# Pseudomonas aeruginosa PA4684 (DUF3375 domain-containing protein) [Q9HVB1]

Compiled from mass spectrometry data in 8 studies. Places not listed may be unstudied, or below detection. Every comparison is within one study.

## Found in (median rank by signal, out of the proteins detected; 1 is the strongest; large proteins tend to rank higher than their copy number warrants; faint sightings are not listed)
- cultured cells (Pseudomonas aeruginosa with Pseudomonas phage WCHPA-P1) — rank 630 of 3400 (1 study)
- cultured cells (Pseudomonas aeruginosa with Pseudomonas phage phiKZ) — rank 1100 of 3000 (2 studies, 820 to 1400)
- cultured cells — rank 1600 of 3500 (6 studies, 1100 to 2400)

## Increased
- Pseudomonas aeruginosa cultured in LB medium to early stationary phase; oxaborole-resistant mutant 11 vs wild type: 1.5x (n=4)